# EPHX2 (Epoxide hydrolase 2), Chlorocebus sabaeus

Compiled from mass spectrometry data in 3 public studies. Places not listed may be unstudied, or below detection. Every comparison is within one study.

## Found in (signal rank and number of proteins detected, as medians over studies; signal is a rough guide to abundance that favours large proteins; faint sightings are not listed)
COS-7 cells [#3100 of 7900 (1 study)]
Vero E6 cells (Chlorocebus sabaeus with Severe acute respiratory syndrome coronavirus 2) [#3100 of 5300 (2 studies, 2700 to 3400)]
Vero E6 cells [#3600 of 6100 (1 study)]